Title: Mitochondrial glutathione transporter SLC25A40 (Slc25a40) in Mus musculus

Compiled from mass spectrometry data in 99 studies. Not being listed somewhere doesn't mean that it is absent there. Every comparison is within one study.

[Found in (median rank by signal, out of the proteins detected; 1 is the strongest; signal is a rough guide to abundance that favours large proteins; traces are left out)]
left ventricle: #1800 of 5100 (2 studies, 870 to 2600)
cardiomyocytes: #2000 of 5800 (2 studies, 1500 to 2600)
sperm: #1800 of 4200 (3 studies, 1300 to 2000)
kidney tubules: #2400 of 6100 (2 studies, 2200 to 2600)
colon: #3500 of 9400 (2 studies, 2700 to 4200)
T-cell blasts: #2300 of 4100 (1 study)
heart left ventricle: #2900 of 5000 (1 study)
cortex: #3300 of 6700 (1 study)
heart: #3100 of 5700 (8 studies, middle half 3000 to 3700)
thoracic aorta: #3700 of 7900 (1 study)
right ventricle: #2900 of 4800 (2 studies, 2800 to 3100)
brown adipose tissue: #3100 of 5400 (2 studies, 3000 to 3300)
kidney: #3600 of 6600 (8 studies, middle half 2600 to 4600)
colon epithelial cells: #3400 of 5800 (2 studies, 3300 to 3500)
thalamus: #4200 of 8800 (1 study)
brain endothelial cells: #3900 of 7200 (1 study)
hepatocytes: #4000 of 7700 (2 studies, 3600 to 4500)
cerebral cortex: #4100 of 7900 (2 studies, 4000 to 4300)
brain: #4100 of 7500 (7 studies, 2900 to 7200)
embryonic stem cells: #4100 of 7200 (3 studies, 4000 to 5400)
liver: #4300 of 7800 (9 studies, middle half 3300 to 5300)
retina: #3900 of 6100 (1 study)
NIH-3T3 cells: #4100 of 6800 (2 studies, 3500 to 4700)
CD8+ T cells: #4200 of 7300 (2 studies, 3700 to 4800)
MH22a cells: #4000 of 6300 (1 study)
colon epithelium (Mus musculus with Citrobacter rodentium): #4000 of 6300 (1 study)
cancer-associated fibroblasts: #3800 of 5500 (1 study)
adipose tissue: #4100 of 6500 (1 study)
NSC-34 cells: #4100 of 6300 (1 study)
hypothalamus: #4300 of 7100 (3 studies, 4200 to 5000)
pancreatic islets: #4400 of 7200 (2 studies, 4100 to 4700)
embryonic fibroblasts: #4800 of 8500 (2 studies, 4700 to 4900)
spinal cord stem cell cultures: #4500 of 7700 (1 study)
γδT17 cells: #4200 of 6100 (1 study)
glomeruli: #5300 of 9700 (1 study)
cerebellum: #4600 of 6900 (1 study)
N9 microglia: #4400 of 6300 (1 study)
hippocampus: #4800 of 7300 (3 studies, 3200 to 5200)
kidney glomerulus: #5200 of 8800 (1 study)
primary neurons: #5400 of 9200 (1 study)
testis: #5200 of 8400 (1 study)
B16-F10 cells: #5000 of 7400 (1 study)
hippocampal neurons: #5200 of 8000 (1 study)
lung: #5400 of 8800 (2 studies, 5100 to 5800)
round spermatids: #4900 of 7000 (1 study)
BV-2 cells: #5300 of 8100 (1 study)
striatum: #5600 of 8800 (1 study)
IMG microglial cells: #5400 of 8300 (1 study)
large intestine: #5100 of 7300 (1 study)

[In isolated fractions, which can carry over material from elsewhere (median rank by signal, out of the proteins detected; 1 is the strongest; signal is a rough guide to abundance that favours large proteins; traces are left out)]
mesothelial cells, membranes: #330 of 6000 (1 study)
brain, mitochondria: #380 of 1900 (1 study)
heart, mitochondria: #870 of 3000 (1 study)

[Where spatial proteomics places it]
mitochondrion: liver

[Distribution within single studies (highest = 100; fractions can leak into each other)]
fractions of 4T1 cells: 2800 g pellet 100, blebbisomes 97, motile vesicles 92, large extracellular vesicles 15

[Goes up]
TLR9 ligand added vs none, in wild-type B cells stimulated with anti-IgM and anti-CD40 — splenic CD23+ B cells from mice, purified and stimulated in vitro — 1.3x (n=4)
4 weeks vs 1 week of age — brain of C57BL/6J mice — 1.9x (n=9)
CD3/CD28 activation for 24 h vs non-stimulated, empty vector — primary CD4+ T cells from mice transduced with an empty vector — 1.7x (n=4)
CD3/CD28 activation for 48 h vs non-stimulated, empty vector — primary CD4+ T cells from mice transduced with an empty vector — 2.1x (n=4)
CYLD-deficient vs wild-type, day 3 of reprogramming — mouse embryonic fibroblasts and early iPSC colonies during reprogramming with Yamanaka factors — 2.2x (n=3)
day 3 vs day 0 of reprogramming, CYLD-deficient — mouse embryonic fibroblasts and early iPSC colonies during reprogramming with Yamanaka factors — 1.8x (n=3)
4 weeks vs 1 week of age — kidney of C57BL/6J mice — 1.9x (n=10)
liver-specific Lonp1 knockout vs wild type — liver of mice — 3.4x (n=3)
hepatocyte-specific Atg7 knockout vs control — cytoplasmic fraction of livers from 3-month-old C57BL/6 mice — 1.7x
IL-4 vs untreated — cultured primary mouse mast cells — 2.5x (n=4)
postnatal day 15 vs day 10 — oocytes isolated from mouse ovaries — 2.2x (n=6)
zygotene vs leptotene spermatocytes — sorted male germ cells from mouse testis — 2.9x (n=3)
early diplotene vs late pachytene spermatocytes — sorted male germ cells from mouse testis — 2.4x (n=3)
cold (5 °C) vs thermoneutral (30 °C), 3 weeks — subcutaneous white adipose tissue of male C57BL/6J mice — 1.6x (n=5)

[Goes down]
Dot1l knockout vs wild type — mouse CD8 T cells activated and expanded in culture for 8 days — 1.7x (n=4)
SGC-0946 vs DMSO — mouse CD8 T cells activated and expanded in culture for 8 days — 1.7x (n=4)
wild-type C. rodentium-attached cells (6 dpi) vs uninfected — EpCAM+ colonic epithelial cells sorted from distal colon of C57BL/6 mice — 2.1x (n=3)
CRM12 C. rodentium-attached cells (6 dpi) vs uninfected — EpCAM+ colonic epithelial cells sorted from distal colon of C57BL/6 mice — 2.2x (n=3)
Usp30 knockout vs wild type, IL-2 maintained — in vitro activated cytotoxic T lymphocytes from mouse, maintained in IL-2 — 9.3x (n=4)
Usp30 knockout vs wild type, both restimulated with anti-CD3 for 4.5 h — in vitro activated cytotoxic T lymphocytes from mouse, maintained in IL-2 — 2.3x (n=4)
Usp30 knockout vs wild type, both restimulated with anti-CD3 for 4.5 h plus cycloheximide — in vitro activated cytotoxic T lymphocytes from mouse, maintained in IL-2 — 8.6x (n=4)
cycloheximide vs none, during 4.5 h anti-CD3 restimulation, Usp30 knockout — in vitro activated cytotoxic T lymphocytes from mouse, maintained in IL-2 — 3.5x (n=4)
72 h vs 0 h — mouse embryonic stem cell-derived gastruloids — 1.7x (n=3)
96 h vs 0 h — mouse embryonic stem cell-derived gastruloids — quantified only in 0 h (n=3)
120 h vs 0 h — mouse embryonic stem cell-derived gastruloids — quantified only in 0 h (n=3)
wild-type Citrobacter rodentium infection vs uninfected — intestinal epithelial cells isolated from the colon of mice — 1.6x (n=2)
Ndufs4 knockout vs non-targeting control — allograft tumors of mouse melanoma cells grown in C57BL/6 mice — 1.3x (n=4)
Tmem232 knockout vs wild type — sperm from the cauda epididymis of 8-week-old male mice — 3.3x (n=3)

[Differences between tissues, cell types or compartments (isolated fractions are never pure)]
MoVes vs small EVs — extracellular vesicles from mouse 4T1 breast cancer cells — quantified only in MoVes (n=3)
MoVes vs large EVs — extracellular vesicles from mouse 4T1 breast cancer cells — 5.2x higher (n=3)
brain capillary fraction vs whole brain lysate — Mus musculus — 1.9x higher (n=4)
TIS vs parental cell lysate — Mus musculus T-cell blasts — 3.2x higher (n=3)
exosomes vs parental cell lysate — Mus musculus T-cell blasts — 5.5x higher (n=3)
TIS vs parental cell lysate — Mus musculus T-cell blasts — 5.3x higher (n=3)
exosomes vs parental cell lysate — Mus musculus T-cell blasts — 2x higher (n=3)